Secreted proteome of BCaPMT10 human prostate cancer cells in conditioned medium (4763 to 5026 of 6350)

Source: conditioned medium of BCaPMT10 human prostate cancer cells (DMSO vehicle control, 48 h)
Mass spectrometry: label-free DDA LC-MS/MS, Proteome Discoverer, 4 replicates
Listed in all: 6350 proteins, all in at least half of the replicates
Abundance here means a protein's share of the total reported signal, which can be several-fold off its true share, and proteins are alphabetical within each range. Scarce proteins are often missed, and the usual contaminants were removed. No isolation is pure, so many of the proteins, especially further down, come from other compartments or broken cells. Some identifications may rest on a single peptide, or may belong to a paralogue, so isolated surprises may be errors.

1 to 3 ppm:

| Gene | Accession | Protein name | Known location |
| --- | --- | --- | --- |
| ABHD12 | Q8N2K0 | Lysophosphatidylserine lipase ABHD12 | endoplasmic reticulum |
| ACAA1 | P09110 | 3-ketoacyl-CoA thiolase, peroxisomal | peroxisome |
| ACSBG2 | Q5FVE4 | Long-chain-fatty-acid--CoA ligase ACSBG2 | cytoplasm and membrane |
| ACSF2 | Q96CM8 | Medium-chain acyl-CoA ligase ACSF2, mitochondrial | mitochondrion |
| ADAM11 | O75078 | Disintegrin and metalloproteinase domain-containing protein 11 | presynaptic cell membrane and perikaryon |
| ALAS2 | P22557 | 5-aminolevulinate synthase, erythroid-specific, mitochondrial | mitochondrion |
| ALDH3B1 | P43353 | Aldehyde dehydrogenase family 3 member B1 | cell membrane |
| ALG10 | Q5BKT4 | Dol-P-Glc:Glc(2)Man(9)GlcNAc(2)-PP-Dol alpha-1,2-glucosyltransferase | endoplasmic reticulum |
| ALK | Q9UM73 | ALK tyrosine kinase receptor | cell membrane |
| APOBEC3A | P31941 | DNA dC->dU-editing enzyme APOBEC-3A | nucleus and cytoplasm |
| APOO | Q9BUR5 | MICOS complex subunit MIC26 | mitochondrion and secreted |
| ARK2N | Q96B23 | Protein ARK2N | nucleus |
| ASMTL | O95671 | Probable bifunctional dTTP/UTP pyrophosphatase/methyltransferase protein |  |
| ATP13A1 | Q9HD20 | Endoplasmic reticulum transmembrane helix translocase | endoplasmic reticulum |
| B9D2 | Q9BPU9 | B9 domain-containing protein 2 | cytoplasm and cytoskeleton |
| BABAM1 | Q9NWV8 | BRISC and BRCA1-A complex member 1 | cytoplasm and nucleus |
| BIRC2 | Q13490 | Baculoviral IAP repeat-containing protein 2 | cytoplasm and nucleus |
| BPIFB1 | Q8TDL5 | BPI fold-containing family B member 1 | secreted |
| BRMS1L | Q5PSV4 | Breast cancer metastasis-suppressor 1-like protein | nucleus |
| C15orf40 | Q8WUR7 | UPF0235 protein C15orf40 |  |
| C22orf23 | Q9BZE7 | UPF0193 protein EVG1 |  |
| CBR3 | O75828 | Carbonyl reductase [NADPH] 3 | cytoplasm |
| CBX2 | Q14781 | Chromobox protein homolog 2 | nucleus and chromosome |
| CCDC168 | Q8NDH2 | Leucine-rich repeat transmembrane protein CCDC168 | membrane |
| CCDC171 | Q6TFL3 | Coiled-coil domain-containing protein 171 |  |
| CCDC30 | Q5VVM6 | Coiled-coil domain-containing protein 30 |  |
| CCDC39 | Q9UFE4 | Coiled-coil domain-containing protein 39 | cytoplasm and cytoskeleton |
| CCNB1 | P14635 | G2/mitotic-specific cyclin-B1 | cytoplasm and nucleus |
| CDC25A | P30304 | M-phase inducer phosphatase 1 |  |
| CHD1L | Q86WJ1 | Chromodomain-helicase-DNA-binding protein 1-like | nucleus and chromosome |
| CHMP6 | Q96FZ7 | Charged multivesicular body protein 6 | endomembrane system and endosome membrane |
| CHRAC1 | Q9NRG0 | Chromatin accessibility complex protein 1 | nucleus |
| CLDN14 | O95500 | Claudin-14 | cell junction and tight junction |
| CLIP1 | P30622 | CAP-Gly domain-containing linker protein 1 | cytoplasm and cytoskeleton |
| COG6 | Q9Y2V7 | Conserved oligomeric Golgi complex subunit 6 | Golgi |
| COL16A1 | Q07092 | Collagen alpha-1(XVI) chain | secreted and extracellular space |
| COPG2 | Q9UBF2 | Coatomer subunit gamma-2 | cytoplasm and cytosol |
| COPS7A | Q9UBW8 | COP9 signalosome complex subunit 7a | cytoplasm and nucleus |
| CRACR2A | Q9BSW2 | EF-hand calcium-binding domain-containing protein 4B | cytoplasm and cytoskeleton |
| CSF1 | P09603 | Macrophage colony-stimulating factor 1 | cell membrane and secreted |
| CTTNBP2 | Q8WZ74 | Cortactin-binding protein 2 | cytoplasm and cell cortex |
| CUL3 | Q13618 | Cullin-3 | nucleus and Golgi |
| CWC27 | Q6UX04 | Spliceosome-associated protein CWC27 homolog | nucleus |
| CXCL13 | O43927 | C-X-C motif chemokine 13 | secreted |
| CYB5R1 | Q9UHQ9 | NADH-cytochrome b5 reductase 1 | membrane |
| CYB5R4 | Q7L1T6 | Cytochrome b5 reductase 4 | endoplasmic reticulum |
| CYP2R1 | Q6VVX0 | Vitamin D 25-hydroxylase | endoplasmic reticulum and microsome membrane |
| DAP | P51397 | Death-associated protein 1 |  |
| DCTN6 | O00399 | Dynactin subunit 6 | cytoplasm and cytoskeleton |
| DDX49 | Q9Y6V7 | Probable ATP-dependent RNA helicase DDX49 | nucleus and nucleolus |
| DDX51 | Q8N8A6 | ATP-dependent RNA helicase DDX51 | nucleus and nucleolus |
| DGKZ | Q13574 | Diacylglycerol kinase zeta | nucleus and cytoplasm |
| DHX29 | Q7Z478 | ATP-dependent RNA helicase DHX29 | cytoplasm |
| DISC1 | Q9NRI5 | Disrupted in schizophrenia 1 protein | cytoplasm and cytoskeleton |
| DLG5 | Q8TDM6 | Disks large homolog 5 | cell junction and cell membrane |
| DLGAP4 | Q9Y2H0 | Disks large-associated protein 4 | membrane |
| DNAH2 | Q9P225 | Dynein axonemal heavy chain 2 | cytoplasm and cytoskeleton |
| DNAJC11 | Q9NVH1 | DnaJ homolog subfamily C member 11 | mitochondrion |
| DOCK9 | Q9BZ29 | Dedicator of cytokinesis protein 9 | endomembrane system |
| DVL1P1 | P54792 | Putative segment polarity protein dishevelled homolog DVL1P1 | cytoplasm |
| EBP | Q15125 | 3-beta-hydroxysteroid-Delta(8),Delta(7)-isomerase | endoplasmic reticulum and nucleus |
| ECE1 | P42892 | Endothelin-converting enzyme 1 | cell membrane |
| EIF1AY | O14602 | Eukaryotic translation initiation factor 1A, Y-chromosomal | cytoplasm |
| EIF4E1B | A6NMX2 | Eukaryotic translation initiation factor 4E type 1B |  |
| EOGT | Q5NDL2 | EGF domain-specific O-linked N-acetylglucosamine transferase | endoplasmic reticulum |
| ERAL1 | O75616 | GTPase Era, mitochondrial | mitochondrion |
| ERG28 | Q9UKR5 | Ergosterol biosynthetic protein 28 homolog | endoplasmic reticulum |
| EVL | Q9UI08 | Ena/VASP-like protein | cytoplasm and cytoskeleton |
| EXOSC1 | Q9Y3B2 | Exosome complex component CSL4 | nucleus and nucleolus |
| EXOSC3 | Q9NQT5 | Exosome complex component RRP40 | cytoplasm and nucleus |
| FAM186B | Q8IYM0 | Protein FAM186B |  |
| FAS | P25445 | Tumor necrosis factor receptor superfamily member 6 | cell membrane and membrane raft |
| FBXO47 | Q5MNV8 | F-box only protein 47 |  |
| FECH | P22830 | Ferrochelatase, mitochondrial | mitochondrion |
| FGD6 | Q6ZV73 | FYVE, RhoGEF and PH domain-containing protein 6 | cytoplasm and cytoskeleton |
| FGR | P09769 | Tyrosine-protein kinase Fgr | cell membrane and cell projection |
| FHAD1 | B1AJZ9 | Forkhead-associated domain-containing protein 1 | cell projection and cilium |
| FKBP14 | Q9NWM8 | Peptidyl-prolyl cis-trans isomerase FKBP14 | endoplasmic reticulum |
| FNBP4 | Q8N3X1 | Formin-binding protein 4 |  |
| GABBR2 | O75899 | Gamma-aminobutyric acid type B receptor subunit 2 | cell membrane and postsynaptic cell membrane |
| GALR1 | P47211 | Galanin receptor type 1 | cell membrane |
| GAREM1 | Q9H706 | GRB2-associated and regulator of MAPK protein 1 |  |
| GAS2L2 | Q8NHY3 | GAS2-like protein 2 | cytoplasm and cytoskeleton |
| GCA | P28676 | Grancalcin | cytoplasm and cytoplasmic granule membrane |
| GIPC3 | Q8TF64 | PDZ domain-containing protein GIPC3 |  |
| GNB4 | Q9HAV0 | Guanine nucleotide-binding protein subunit beta-4 |  |
| GPC4 | O75487 | Glypican-4 | cell membrane and secreted |
| GPR179 | Q6PRD1 | Probable G-protein coupled receptor 179 | cell membrane and postsynaptic cell membrane |
| GYS1 | P13807 | Glycogen [starch] synthase, muscle |  |
| HABP2 | Q14520 | Factor VII-activating protease | secreted |
| HCK | P08631 | Tyrosine-protein kinase HCK | lysosome and membrane |
| HDGFL3 | Q9Y3E1 | Hepatoma-derived growth factor-related protein 3 | nucleus |
| HOXB1 | P14653 | Homeobox protein Hox-B1 | nucleus |
| HSD17B7 | P56937 | 3-keto-steroid reductase/17-beta-hydroxysteroid dehydrogenase 7 | endoplasmic reticulum |
| HSP90AB3P | Q58FF7 | Putative heat shock protein HSP 90-beta-3 | cytoplasm |
| ICE2 | Q659A1 | Little elongation complex subunit 2 | nucleus |
| IGDCC4 | Q8TDY8 | Immunoglobulin superfamily DCC subclass member 4 | cell membrane |
| IL9 | P15248 | Interleukin-9 | secreted |
| IRGC | Q6NXR0 | Interferon-inducible GTPase 5 | cell projection and cilium |
| IRGQ | Q8WZA9 | Immunity-related GTPase family Q protein | lysosome and cytoplasmic vesicle |
| JAGN1 | Q8N5M9 | Protein jagunal homolog 1 | endoplasmic reticulum |
| JAM3 | Q9BX67 | Junctional adhesion molecule C | cell membrane and cell junction |
| KATNB1 | Q9BVA0 | Katanin p80 WD40 repeat-containing subunit B1 | cytoplasm and cytoskeleton |
| KDM4A | O75164 | Lysine-specific demethylase 4A | nucleus |
| KIN | O60870 | DNA/RNA-binding protein KIN17 | nucleus and cytoplasm |
| KPNA1 | P52294 | Importin subunit alpha-5 | cytoplasm and nucleus |
| LARP1B | Q659C4 | La-related protein 1B |  |
| LMBRD2 | Q68DH5 | G-protein coupled receptor-associated protein LMBRD2 | cell membrane |
| LMF2 | Q9BU23 | Lipase maturation factor 2 | endoplasmic reticulum |
| MAD2L1 | Q13257 | Mitotic spindle assembly checkpoint protein MAD2A | nucleus and chromosome |
| MAP1B | P46821 | Microtubule-associated protein 1B | cytoplasm and cytoskeleton |
| MICAL1 | Q8TDZ2 | [F-actin]-monooxygenase MICAL1 | cytoplasm and cytoskeleton |
| MMRN1 | Q13201 | Multimerin-1 | secreted |
| MORF4L1 | Q9UBU8 | Mortality factor 4-like protein 1 | nucleus |
| MPV17 | P39210 | Mitochondrial inner membrane protein Mpv17 | mitochondrion |
| MRC1 | P22897 | Macrophage mannose receptor 1 | endosome membrane and cell membrane |
| MROH7 | Q68CQ1 | Maestro heat-like repeat-containing protein family member 7 | membrane |
| MRPL16 | Q9NX20 | Large ribosomal subunit protein uL16m | mitochondrion |
| MRPL42 | Q9Y6G3 | Large ribosomal subunit protein mL42 | mitochondrion |
| MRPS18A | Q9NVS2 | Large ribosomal subunit protein mL66 | mitochondrion |
| MSMO1 | Q15800 | Methylsterol monooxygenase 1 | endoplasmic reticulum |
| MVK | Q03426 | Mevalonate kinase | cytoplasm and peroxisome |
| MYH1 | P12882 | Myosin-1 | cytoplasm and myofibril |
| MYH7B | A7E2Y1 | Myosin-7B | membrane |
| MYL1 | P05976 | Myosin light chain 1/3, skeletal muscle isoform |  |
| MYLK2 | Q9H1R3 | Myosin light chain kinase 2, skeletal/cardiac muscle | cytoplasm |
| MYO19 | Q96H55 | Unconventional myosin-XIX | mitochondrion and cytoplasm |
| N4BP2L2 | Q92802 | NEDD4-binding protein 2-like 2 |  |
| NDUFA2 | O43678 | NADH dehydrogenase [ubiquinone] 1 alpha subcomplex subunit 2 | mitochondrion |
| NDUFA3 | O95167 | NADH dehydrogenase [ubiquinone] 1 alpha subcomplex subunit 3 | mitochondrion |
| NDUFAF1 | Q9Y375 | Complex I intermediate-associated protein 30, mitochondrial | mitochondrion |
| NDUFS4 | O43181 | NADH dehydrogenase [ubiquinone] iron-sulfur protein 4, mitochondrial | mitochondrion |
| NECTIN4 | Q96NY8 | Nectin-4 | cell membrane and cell junction |
| NEK3 | P51956 | Serine/threonine-protein kinase Nek3 | cytoplasm and cell projection |
| NELFA | Q9H3P2 | Negative elongation factor A | nucleus |
| NEPRO | Q6NW34 | Nucleolus and neural progenitor protein | nucleus and nucleolus |
| NES | P48681 | Nestin |  |
| NEU1 | Q99519 | Sialidase-1 | lysosome and cell membrane |
| NF2 | P35240 | Merlin | cell projection and filopodium membrane |
| NFIL3 | Q16649 | Nuclear factor interleukin-3-regulated protein | nucleus |
| NME3 | Q13232 | Nucleoside diphosphate kinase 3 | mitochondrion and cytoplasm |
| NMT2 | O60551 | Glycylpeptide N-tetradecanoyltransferase 2 | cytoplasm and membrane |
| NOC4L | Q9BVI4 | Nucleolar complex protein 4 homolog | nucleus and nucleolus |
| NOMO1 | Q15155 | BOS complex subunit NOMO1 | endoplasmic reticulum |
| NOSIP | Q9Y314 | Nitric oxide synthase-interacting protein | cytoplasm and nucleus |
| NOSTRIN | Q8IVI9 | Nostrin | cell membrane and cytoplasmic vesicle |
| NRGN | Q92686 | Neurogranin |  |
| NTN4 | Q9HB63 | Netrin-4 | secreted and extracellular space |
| NUBP1 | P53384 | Cytosolic Fe-S cluster assembly factor NUBP1 | cytoplasm and nucleus |
| NUP85 | Q9BW27 | Nuclear pore complex protein Nup85 | nucleus and nuclear pore complex |
| NYAP1 | Q6ZVC0 | Neuronal tyrosine-phosphorylated phosphoinositide-3-kinase adapter 1 |  |
| OFD1 | O75665 | Centriole and centriolar satellite protein OFD1 | cytoplasm and cytoskeleton |
| OGFOD1 | Q8N543 | Prolyl 3-hydroxylase OGFOD1 | cytoplasm and nucleus |
| OR1E3 | Q8WZA6 | Olfactory receptor 1E3 | cell membrane |
| ORAI2 | Q96SN7 | Protein orai-2 | cell membrane |
| ORC6 | Q9Y5N6 | Origin recognition complex subunit 6 | nucleus |
| OSGEPL1 | Q9H4B0 | tRNA N6-adenosine threonylcarbamoyltransferase, mitochondrial | mitochondrion |
| OXA1L | Q15070 | Mitochondrial inner membrane protein OXA1L | mitochondrion |
| PAXBP1 | Q9Y5B6 | PAX3- and PAX7-binding protein 1 | nucleus |
| PCDHGA10 | Q9Y5H3 | Protocadherin gamma-A10 | cell membrane |
| PCDHGA4 | Q9Y5G9 | Protocadherin gamma-A4 | cell membrane |
| PDCL3 | Q9H2J4 | Phosducin-like protein 3 | cytoplasm and perinuclear region |
| PDE10A | Q9Y233 | cAMP and cAMP-inhibited cGMP 3',5'-cyclic phosphodiesterase 10A | cytoplasm and cytosol |
| PDE7A | Q13946 | High affinity 3',5'-cyclic-AMP phosphodiesterase 7A | cytoplasm and cytosol |
| PDE8B | O95263 | High affinity cAMP-specific and IBMX-insensitive 3',5'-cyclic phosphodiesterase 8B |  |
| PDHX | O00330 | Pyruvate dehydrogenase protein X component, mitochondrial | mitochondrion |
| PFKFB2 | O60825 | 6-phosphofructo-2-kinase/fructose-2,6-bisphosphatase 2 |  |
| PHKG2 | P15735 | Phosphorylase b kinase gamma catalytic chain, liver/testis isoform |  |
| PIGU | Q9H490 | GPI-anchor transamidase component PIGU | endoplasmic reticulum |
| PLEKHH2 | Q8IVE3 | Pleckstrin homology domain-containing family H member 2 | cytoplasm and cytoskeleton |
| PLXNC1 | O60486 | Plexin-C1 | membrane |
| PMS2CL | Q68D20 | Protein PMS2CL |  |
| PNMA8C | A0A1B0GUJ8 | Paraneoplastic antigen-like protein 8C |  |
| POLR1G | O15446 | DNA-directed RNA polymerase I subunit RPA34 | nucleus and nucleolus |
| POLR2F | P61218 | DNA-directed RNA polymerases I, II, and III subunit RPABC2 | nucleus and nucleolus |
| POLR2L | P62875 | DNA-directed RNA polymerases I, II, and III subunit RPABC5 | nucleus and nucleolus |
| POTEF | A5A3E0 | POTE ankyrin domain family member F | cytoplasm and cell cortex |
| PPFIA4 | O75335 | Liprin-alpha-4 | cytoplasm and cell surface |
| PPP1R10 | Q96QC0 | Serine/threonine-protein phosphatase 1 regulatory subunit 10 | nucleus and chromosome |
| PPP2R5D | Q14738 | Serine/threonine-protein phosphatase 2A 56 kDa regulatory subunit delta isoform | cytoplasm and nucleus |
| PRDM14 | Q9GZV8 | PR domain zinc finger protein 14 | nucleus |
| PRG4 | Q92954 | Proteoglycan 4 | secreted |
| PRMT6 | Q96LA8 | Protein arginine N-methyltransferase 6 | nucleus |
| PRX | Q9BXM0 | Periaxin | cell membrane and nucleus |
| PSME3IP1 | Q9GZU8 | PSME3-interacting protein | nucleus |
| PXDC1 | Q5TGL8 | PX domain-containing protein 1 |  |
| RAD51AP2 | Q09MP3 | RAD51-associated protein 2 |  |
| RANBP9 | Q96S59 | Ran-binding protein 9 | cytoplasm and nucleus |
| RASSF1 | Q9NS23 | Ras association domain-containing protein 1 | cytoplasm and cytoskeleton |
| RBM12B | Q8IXT5 | RNA-binding protein 12B |  |
| REPS1 | Q96D71 | RalBP1-associated Eps domain-containing protein 1 | membrane and clathrin-coated pit |
| RNASEH2C | Q8TDP1 | Ribonuclease H2 subunit C | nucleus |
| RNF121 | Q9H920 | E3 ubiquitin ligase RNF121 | endoplasmic reticulum |
| RNF31 | Q96EP0 | E3 ubiquitin-protein ligase RNF31 | cytoplasm |
| RNF7 | Q9UBF6 | RING-box protein 2 | cytoplasm and nucleus |
| SBNO2 | Q9Y2G9 | Protein strawberry notch homolog 2 |  |
| SCIN | Q9Y6U3 | Scinderin | cytoplasm and cytoskeleton |
| SEL1L | Q9UBV2 | Protein sel-1 homolog 1 | endoplasmic reticulum |
| SEPHS1 | P49903 | Selenide, water dikinase 1 | cell membrane and nucleus |
| SH2D4B | Q5SQS7 | SH2 domain-containing protein 4B |  |
| SHANK2 | Q9UPX8 | SH3 and multiple ankyrin repeat domains protein 2 | apical cell membrane and cytoplasm |
| SHH | Q15465 | Sonic hedgehog protein | endoplasmic reticulum and Golgi |
| SIRT3 | Q9NTG7 | NAD-dependent protein deacetylase sirtuin-3, mitochondrial | mitochondrion |
| SIT1 | Q9Y3P8 | Signaling threshold-regulating transmembrane adapter 1 | cell membrane |
| SLC33A1 | O00400 | Acetyl-coenzyme A transporter 1 | endoplasmic reticulum |
| SLC38A5 | Q8WUX1 | Sodium-coupled neutral amino acid transporter 5 | cell membrane |
| SLC39A11 | Q8N1S5 | Zinc transporter ZIP11 | cell membrane and nucleus |
| SLCO4C1 | Q6ZQN7 | Solute carrier organic anion transporter family member 4C1 | basolateral cell membrane |
| SLFN14 | P0C7P3 | Protein SLFN14 | nucleus |
| SLITRK6 | Q9H5Y7 | SLIT and NTRK-like protein 6 | cell membrane |
| SMYD3 | Q9H7B4 | Histone-lysine N-methyltransferase SMYD3 | cytoplasm and nucleus |
| SNCA | P37840 | Alpha-synuclein | cytoplasm and membrane |
| SNX5 | Q9Y5X3 | Sorting nexin-5 | endosome and early endosome |
| SORBS2 | O94875 | Sorbin and SH3 domain-containing protein 2 | cytoplasm and perinuclear region |
| SOX17 | Q9H6I2 | Transcription factor SOX-17 | nucleus |
| SPATS2 | Q86XZ4 | Spermatogenesis-associated serine-rich protein 2 | cytoplasm |
| SPG21 | Q9NZD8 | Maspardin | cytoplasm and cytosol |
| SQLE | Q14534 | Squalene monooxygenase | microsome membrane and endoplasmic reticulum |
| SRA1 | Q9HD15 | Steroid receptor RNA activator 1 | nucleus and cytoplasm |
| STK17A | Q9UEE5 | Serine/threonine-protein kinase 17A | nucleus |
| SULT1A4 | P0DMN0 | Sulfotransferase 1A4 | cytoplasm |
| SUMO3 | P55854 | Small ubiquitin-related modifier 3 | cytoplasm and nucleus |
| TAB1 | Q15750 | TGF-beta-activated kinase 1 and MAP3K7-binding protein 1 | cytoplasm and cytosol |
| TBC1D15 | Q8TC07 | TBC1 domain family member 15 | cytoplasm |
| TBCE | Q15813 | Tubulin-specific chaperone E | cytoplasm and cytoskeleton |
| TET2 | Q6N021 | Methylcytosine dioxygenase TET2 | nucleus and chromosome |
| TEX35 | Q5T0J7 | Testis-expressed protein 35 |  |
| TFB2M | Q9H5Q4 | Dimethyladenosine transferase 2, mitochondrial | mitochondrion |
| THPO | P40225 | Thrombopoietin | secreted |
| TMED1 | Q13445 | Transmembrane emp24 domain-containing protein 1 | cell membrane and endoplasmic reticulum |
| TMED3 | Q9Y3Q3 | Transmembrane emp24 domain-containing protein 3 | endoplasmic reticulum and Golgi |
| TMED8 | Q6PL24 | Protein TMED8 |  |
| TMEM100 | Q9NV29 | Transmembrane protein 100 | cell membrane and membrane |
| TMEM121 | Q9BTD3 | Transmembrane protein 121 | membrane |
| TMEM167A | Q8TBQ9 | Protein kish-A | Golgi |
| TMEM230 | Q96A57 | Transmembrane protein 230 | membrane and Golgi |
| TOGARAM2 | Q6ZUX3 | TOG array regulator of axonemal microtubules protein 2 |  |
| TPPP2 | P59282 | Tubulin polymerization-promoting protein family member 2 | cytoplasm and cytosol |
| TRADD | Q15628 | Tumor necrosis factor receptor type 1-associated DEATH domain protein | nucleus and cytoplasm |
| TRIP6 | Q15654 | Thyroid receptor-interacting protein 6 | cytoplasm and cytoskeleton |
| TRPM6 | Q9BX84 | Transient receptor potential cation channel subfamily M member 6 | cell membrane and apical cell membrane |
| TTC13 | Q8NBP0 | Tetratricopeptide repeat protein 13 |  |
| TUBGCP2 | Q9BSJ2 | Gamma-tubulin complex component 2 | cytoplasm and cytoskeleton |
| UBE2A | P49459 | Ubiquitin-conjugating enzyme E2 A | late endosome and lysosome |
| USP48 | Q86UV5 | Ubiquitin carboxyl-terminal hydrolase 48 | cytoplasm and nucleus |
| UXS1 | Q8NBZ7 | UDP-glucuronic acid decarboxylase 1 | Golgi |
| VPS45 | Q9NRW7 | Vacuolar protein sorting-associated protein 45 | Golgi and endosome membrane |
| WASL | O00401 | Actin nucleation-promoting factor WASL | cytoplasm and cytoskeleton |
| WDFY1 | Q8IWB7 | WD repeat and FYVE domain-containing protein 1 | early endosome |
| WDR26 | Q9H7D7 | WD repeat-containing protein 26 | cytoplasm and nucleus |
| WDR70 | Q9NW82 | WD repeat-containing protein 70 |  |
| XKR4 | Q5GH76 | XK-related protein 4 | cell membrane |
| XRCC1 | P18887 | DNA repair protein XRCC1 | nucleus and chromosome |
| YEATS4 | O95619 | YEATS domain-containing protein 4 | nucleus |
| YIF1A | O95070 | Protein YIF1A | endoplasmic reticulum and Golgi |
| ZAP70 | P43403 | Tyrosine-protein kinase ZAP-70 | cytoplasm and cell membrane |
| ZC3H7A | Q8IWR0 | Zinc finger CCCH domain-containing protein 7A | nucleus |
| ZCCHC9 | Q8N567 | Zinc finger CCHC domain-containing protein 9 | nucleus and nucleolus |
| ZFHX2 | Q9C0A1 | Zinc finger homeobox protein 2 | nucleus |
| ZFPL1 | O95159 | Zinc finger protein-like 1 | Golgi |
| ZNF491 | Q8N8L2 | Zinc finger protein 491 | nucleus |
| ZNF66 | Q6ZN08 | Zinc finger protein 66 | nucleus |
| ZNF687 | Q8N1G0 | Zinc finger protein 687 | cytoplasm and nucleus |
| ZZEF1 | O43149 | Zinc finger ZZ-type and EF-hand domain-containing protein 1 |  |